# Glutamine synthetase (GLUL) in Canis lupus [A0A5S6CWM5]

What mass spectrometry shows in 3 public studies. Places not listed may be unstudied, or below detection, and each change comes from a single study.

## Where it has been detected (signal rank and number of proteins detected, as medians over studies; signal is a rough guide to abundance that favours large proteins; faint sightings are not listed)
mammary tumor [rank 500 of 2000 (1 study)]
endothelial colony-forming cells [rank 3600 of 7200 (1 study)]

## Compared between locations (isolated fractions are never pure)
duodenum vs stomach, in gastrointestinal mucus from dogs: quantified only in Stomach (n=2)